Txnl1 – Thioredoxin-like protein 1 in Mus musculus [Q8CDN6] (entries 1 to 241 of 482)

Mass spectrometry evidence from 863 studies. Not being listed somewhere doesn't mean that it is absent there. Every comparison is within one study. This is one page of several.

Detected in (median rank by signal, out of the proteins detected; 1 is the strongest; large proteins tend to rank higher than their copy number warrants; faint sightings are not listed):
hepatoma cells; rank 180 of 8600 (1 study)
pancreatic cancer organoids; rank 150 of 5100 (1 study)
lung adenocarcinoma cells; rank 240 of 5500 (1 study)
pancreatic epithelial cells; rank 240 of 5400 (1 study)
pluripotent stem cells; rank 300 of 7000 (1 study)
IMG microglial cells; rank 350 of 7700 (2 studies, 200 to 490)
nucleus pulposus; rank 260 of 4300 (1 study)
preCFU-E bone marrow progenitors; rank 280 of 4400 (1 study)
forearm bone; rank 350 of 6400 (1 study)
ovary; rank 380 of 6900 (2 studies, 130 to 640)
Hepa 1-6 cells; rank 360 of 6100 (2 studies, 350 to 380)
embryonic cerebral cortex; rank 380 of 6200 (2 studies, 340 to 430)
pelvis; rank 380 of 6100 (1 study)
blood progenitor cells; rank 450 of 8300 (1 study)
small intestine; rank 390 of 6000 (2 studies, 200 to 580)
MEF cells; rank 360 of 5100 (1 study)
immortalized bone marrow-derived macrophages; rank 340 of 4400 (5 studies, 220 to 1200)
small cell lung cancer cells; rank 390 of 5700 (1 study)
C2C12 myoblasts; rank 220 of 1700 (1 study)
Th2 cells; rank 450 of 7200 (2 studies, 260 to 640)
spermatocytes; rank 450 of 7000 (1 study)
anterior presomitic mesoderm; rank 470 of 7500 (1 study)
late 2-cell embryo; rank 400 of 5200 (2 studies, 320 to 480)
neuroblastoma tumor; rank 500 of 8200 (2 studies, 410 to 590)
AML12 cells; rank 350 of 4100 (3 studies, 250 to 660)
GT1-7 cells; rank 340 of 3700 (1 study)
late 1-cell embryo; rank 400 of 5200 (2 studies, 330 to 470)
CGR8 cells; rank 440 of 6000 (1 study)
posterior presomitic mesoderm; rank 480 of 7400 (1 study)
somites; rank 500 of 7500 (1 study)
large intestine; rank 500 of 7300 (1 study)
CLU177 cells; rank 380 of 4100 (1 study)
MPC3 cells; rank 300 of 2500 (1 study)
hematopoietic progenitor cells; rank 490 of 6600 (1 study)
neocortex; rank 440 of 5100 (1 study)
pre-B cells; rank 340 of 3000 (2 studies, 270 to 400)
embryo head; rank 530 of 7400 (1 study)
C2C12 cells; rank 480 of 6100 (2 studies, 370 to 600)
mammary tumor cells; rank 330 of 2800 (2 studies, 270 to 390)
Pfa1 cells; rank 400 of 4100 (1 study)
BV-2 cells; rank 490 of 6000 (5 studies, 420 to 640)
thymus; rank 560 of 7800 (3 studies, 480 to 640)
pericytes; rank 460 of 5000 (1 study)
preMegE bone marrow progenitors; rank 420 of 4200 (1 study)
leukemia stem cells; rank 500 of 6100 (2 studies, 280 to 720)
pancreatic cancer cells; rank 550 of 7100 (1 study)
calvaria; rank 440 of 4600 (1 study)
iKras PDAC cells; rank 460 of 5100 (1 study)
gonadal adipose tissue; rank 520 of 6400 (1 study)
CD8+ T cells; rank 530 of 6500 (15 studies, middle half 490 to 730)
cytotoxic T cells; rank 540 of 6600 (5 studies, 520 to 600)
mIMCD-3 cells; rank 480 of 5100 (2 studies, 340 to 620)
intestinal organoids; rank 460 of 4600 (3 studies, 430 to 500)
γδT17 cells; rank 540 of 6100 (1 study)
lung fibroblasts; rank 580 of 7100 (1 study)
renal proximal tubule cells; rank 310 of 2000 (1 study)
blood myeloid cells; rank 540 of 6000 (1 study)
pancreatic islets; rank 530 of 5700 (6 studies, 350 to 670)
MutuDC cells; rank 560 of 6400 (1 study)
BMA3.1A7 cells; rank 520 of 5500 (1 study)
lymph node T cells; rank 590 of 7000 (1 study)
embryo; rank 520 of 5400 (2 studies, 470 to 570)
lineage-negative bone marrow cells; rank 450 of 4000 (1 study)
blastocyst; rank 460 of 4200 (5 studies, 370 to 620)
macrophages; rank 530 of 5500 (2 studies, 520 to 550)
tenocytes; rank 570 of 6200 (1 study)
retinal progenitor cells; rank 500 of 4700 (1 study)
activated splenocytes; rank 520 of 5000 (1 study)
calvarial osteoblasts; rank 510 of 4800 (1 study)
podocytes; rank 550 of 5500 (2 studies, 360 to 750)
stomach; rank 660 of 7700 (3 studies, 650 to 820)
head; rank 570 of 5800 (1 study)
LM3 cells; rank 570 of 5800 (1 study)
MII oocytes; rank 550 of 5200 (3 studies, 290 to 590)
primary hepatocytes; rank 540 of 4900 (2 studies, 500 to 580)
cardiac outflow tract; rank 600 of 6200 (1 study)
Paneth cells; rank 520 of 4600 (1 study)
RAW264.7 cells; rank 470 of 3800 (6 studies, 390 to 860)
natural killer cells; rank 520 of 4600 (1 study)
marginal zone B cells; rank 540 of 4900 (1 study)
splenic marginal zone B cells; rank 540 of 4900 (1 study)
muscle stem cells; rank 590 of 5900 (2 studies, 320 to 870)
Paneth cells (Mus musculus with Salmonella enterica); rank 530 of 4600 (1 study)
Ba/F3 cells; rank 550 of 4900 (3 studies, 380 to 570)
bone marrow; rank 530 of 4400 (4 studies, 240 to 670)
E0771 cells; rank 620 of 6000 (1 study)
skin fibroblasts; rank 580 of 5400 (1 study)
C2C12 myotubes; rank 490 of 3700 (4 studies, 370 to 1300)
embryonic fibroblasts; rank 570 of 4800 (26 studies, middle half 430 to 770)
spinal cord macrophages; rank 740 of 8400 (1 study)
RAW264.7 cells (Mus musculus with Streptococcus suis); rank 430 of 2800 (1 study)
embryonic stem cells; rank 580 of 4900 (26 studies, middle half 450 to 860)
cancer-associated fibroblasts; rank 610 of 5500 (1 study)
femur; rank 500 of 3700 (2 studies, 340 to 670)
cortical cultures (Mus musculus with Human alphaherpesvirus 1); rank 530 of 4100 (1 study)
granulosa cells; rank 480 of 3200 (1 study)
spinal cord neural stem cells; rank 620 of 5400 (1 study)
cortical thymic epithelial cells; rank 460 of 2900 (1 study)
reprogrammed hepatocytes; rank 520 of 3800 (1 study)
germinal vesicle oocytes; rank 520 of 3800 (2 studies, 480 to 570)
activated T cells; rank 410 of 2300 (1 study)
jejunum; rank 640 of 5400 (3 studies, 410 to 660)
peritoneal macrophages; rank 720 of 6800 (1 study)
intestine; rank 680 of 6000 (4 studies, 440 to 2400)
cultured microglia; rank 740 of 7000 (1 study)
mast cells; rank 710 of 6600 (1 study)
morula; rank 440 of 2400 (4 studies, 390 to 600)
sciatic nerve; rank 710 of 6400 (5 studies, 400 to 960)
osteoclasts; rank 520 of 3400 (1 study)
hypothalamus; rank 560 of 3900 (9 studies, middle half 510 to 680)
immortalized macrophages; rank 530 of 3400 (2 studies, 400 to 660)
NIH-3T3 cells; rank 590 of 4300 (9 studies, middle half 550 to 820)
NCU10K cells; rank 540 of 3600 (1 study)
B cells; rank 750 of 6800 (2 studies, 610 to 890)
CT26 cells; rank 420 of 2100 (1 study)
spleen; rank 730 of 6300 (12 studies, middle half 600 to 850)
right ventricle; rank 630 of 4800 (4 studies, 400 to 850)
bone marrow-derived macrophages (Mus musculus with Mycobacterium avium); rank 430 of 2100 (1 study)
bEnd.3 cells; rank 690 of 5300 (2 studies, 630 to 750)
dorsal root ganglion; rank 840 of 7900 (3 studies, 540 to 1200)
Pfa1 embryonic fibroblasts; rank 420 of 1900 (1 study)
gonadal white adipocytes; rank 830 of 7600 (1 study)
kidney glomerulus; rank 890 of 8800 (1 study)
left ventricle; rank 660 of 4700 (6 studies, 480 to 860)
activated B cells; rank 850 of 7800 (2 studies, 640 to 1100)
LSK hematopoietic stem and progenitor cells; rank 380 of 1500 (1 study)
CD4+ T cells; rank 790 of 6600 (8 studies, middle half 520 to 910)
prostate; rank 550 of 3100 (2 studies, 500 to 590)
lung tumor-derived cells; rank 420 of 1800 (1 study)
visceral adipose tissue; rank 790 of 6300 (2 studies, 610 to 960)
Hoxb8-derived macrophages; rank 650 of 4300 (1 study)
midbrain; rank 710 of 5100 (1 study)
AML cells; rank 750 of 5600 (1 study)
kidney medullary cells; rank 650 of 4200 (1 study)
cochlea; rank 360 of 1300 (1 study)
ML-1 cells; rank 850 of 7000 (1 study)
tail tendon; rank 490 of 2300 (1 study)
soleus muscle; rank 670 of 4200 (7 studies, 380 to 980)
Hoxb8-FL cells; rank 530 of 2600 (1 study)
Hoxb8 progenitor cells; rank 710 of 4800 (1 study)
frontal cortex; rank 680 of 4200 (3 studies, 560 to 680)
muscle-tendon junction; rank 610 of 3400 (1 study)
pancreas; rank 730 of 4800 (4 studies, 460 to 1200)
paw skin; rank 880 of 6900 (2 studies, 610 to 1100)
hematopoietic stem cells; rank 410 of 1500 (3 studies, 250 to 600)
reticulocytes; rank 470 of 2000 (1 study)
cortical cultures; rank 550 of 2700 (2 studies, 450 to 640)
adipose tissue; rank 860 of 6500 (1 study)
splenic red pulp macrophages; rank 860 of 6400 (1 study)
spleen T cells; rank 630 of 3300 (1 study)
subcutaneous adipose tissue; rank 860 of 6200 (2 studies, 620 to 1100)
blood basophils; rank 660 of 3700 (1 study)
cortical neurons; rank 760 of 4900 (9 studies, middle half 680 to 1100)
rectus femoris muscle; rank 570 of 2700 (1 study)
spermatogonia; rank 850 of 5900 (2 studies, 780 to 920)
RIL-175 cells; rank 480 of 1900 (1 study)
cortical neurons (Mus musculus with West Nile virus); rank 780 of 4800 (1 study)
thalamus; rank 800 of 5200 (2 studies, 750 to 860)
KPK cells; rank 680 of 3700 (1 study)
T cells; rank 800 of 5100 (4 studies, 520 to 1500)
oocytes; rank 510 of 2000 (7 studies, 160 to 870)
oocytes and preimplantation embryos; rank 580 of 2600 (1 study)
spleen B cells; rank 870 of 5900 (2 studies, 860 to 880)
spinal cord; rank 650 of 3300 (6 studies, 430 to 1100)
cortico-hippocampal neurons; rank 700 of 3800 (1 study)
bone marrow pro/pre-B cells; rank 730 of 4200 (1 study)
neural retina; rank 900 of 6200 (2 studies, 630 to 1200)
T-cell blasts; rank 740 of 4100 (1 study)
testis; rank 820 of 5200 (9 studies, middle half 660 to 870)
fetal liver HSPCs; rank 700 of 3800 (1 study)
right atrium; rank 850 of 5500 (2 studies, 790 to 920)
liver; rank 770 of 4500 (94 studies, middle half 630 to 1000)
neural progenitor cells; rank 560 of 2400 (3 studies, 480 to 580)
ventral tegmental area; rank 660 of 3200 (1 study)
gastruloids; rank 820 of 5000 (1 study)
inhibitory forebrain neurons; rank 710 of 3800 (1 study)
epididymal white adipose tissue; rank 810 of 4800 (5 studies, 560 to 1000)
activated CD4+ T cells; rank 800 of 4600 (2 studies, 770 to 820)
J774A.1 cells; rank 910 of 5900 (1 study)
8-cell embryo; rank 510 of 1900 (4 studies, 400 to 700)
lung neutrophils; rank 750 of 4000 (2 studies, 730 to 760)
preosteoclasts; rank 880 of 5600 (1 study)
left atrium; rank 870 of 5300 (2 studies, 810 to 920)
LLC cells; rank 890 of 5500 (1 study)
Renca cells; rank 360 of 920 (1 study)
brainstem; rank 850 of 5000 (2 studies, 680 to 1000)
blood plasma; rank 500 of 1700 (2 studies, 340 to 650)
bone marrow monocytes; rank 780 of 4100 (1 study)
neural stem cells; rank 730 of 3600 (4 studies, 520 to 920)
Neuro-2a cells; rank 890 of 5200 (4 studies, 600 to 1100)
4-cell embryo; rank 510 of 1700 (4 studies, 340 to 660)
intestinal epithelial cells; rank 1100 of 7300 (1 study)
microglia; rank 940 of 5600 (10 studies, middle half 790 to 1200)
splenic CD4+ T cells; rank 520 of 1700 (1 study)
fibroblasts; rank 1000 of 6400 (2 studies, 780 to 1200)
diaphragm; rank 990 of 6100 (1 study)
lens; rank 700 of 3100 (2 studies)
gastrocnemius muscle; rank 660 of 2700 (7 studies, 370 to 1100)
primary myoblasts; rank 910 of 5000 (2 studies, 780 to 1000)
muscle satellite cells; rank 660 of 2700 (1 study)
round spermatids; rank 1000 of 6100 (2 studies, 830 to 1200)
bone marrow-derived macrophages; rank 770 of 3600 (13 studies, middle half 630 to 870)
colonic mucus; rank 500 of 1500 (1 study)
pancreatic beta cells; rank 670 of 2700 (2 studies, 360 to 980)
1-cell embryo; rank 580 of 2000 (2 studies)
lung tumor; rank 920 of 5000 (2 studies, 710 to 1100)
brain; rank 870 of 4400 (44 studies, middle half 670 to 1300)
subcutaneous white adipose tissue; rank 1000 of 6100 (3 studies, 610 to 1100)
glomeruli; rank 1300 of 9700 (1 study)
olfactory bulb; rank 800 of 3600 (3 studies, 630 to 1500)
lacrimal gland; rank 510 of 1500 (1 study)
back skin; rank 800 of 3600 (1 study)
forebrain; rank 910 of 4700 (2 studies, 530 to 1300)
3T3-L1 adipocytes; rank 730 of 3000 (1 study)
astrocytes; rank 1100 of 6800 (2 studies, 820 to 1400)
cardiac endothelial cells; rank 620 of 2100 (1 study)
peritoneal mast cells; rank 920 of 4700 (1 study)
peritoneal exudate cells; rank 930 of 4700 (1 study)
naive CD8+ T cells; rank 930 of 4700 (2 studies, 740 to 1100)
heart; rank 800 of 3400 (35 studies, middle half 660 to 970)
cortical astrocytes; rank 850 of 3900 (2 studies, 620 to 1100)
2-cell embryo; rank 590 of 1800 (2 studies, 590 to 600)
hippocampal neurons; rank 1200 of 7300 (2 studies)
lung; rank 1000 of 5400 (20 studies, middle half 680 to 1300)
retina; rank 770 of 3000 (14 studies, middle half 640 to 890)
striatum; rank 1000 of 5100 (9 studies, middle half 820 to 1400)
alveolar macrophages; rank 890 of 4000 (1 study)
hippocampus; rank 900 of 4100 (46 studies, middle half 690 to 1100)
alveolar type 2 cells; rank 870 of 3700 (1 study)
thoracic aorta; rank 950 of 4400 (2 studies, 580 to 1300)
skeletal muscle; rank 820 of 3200 (16 studies, middle half 660 to 910)
metaphase II oocytes; rank 580 of 1600 (1 study)
lens fiber cells; rank 690 of 2300 (1 study)
cerebral cortex; rank 960 of 4400 (16 studies, middle half 690 to 1100)
forebrain excitatory neurons; rank 990 of 4700 (1 study)
cortex; rank 730 of 2500 (5 studies, 220 to 1200)
induced regulatory T cells; rank 890 of 3800 (1 study)
cecum; rank 960 of 4200 (1 study)
tibialis anterior muscle; rank 660 of 2000 (3 studies, 580 to 980)
kidney; rank 1100 of 5100 (24 studies, middle half 910 to 1300)
skin; rank 760 of 2600 (4 studies, 530 to 1600)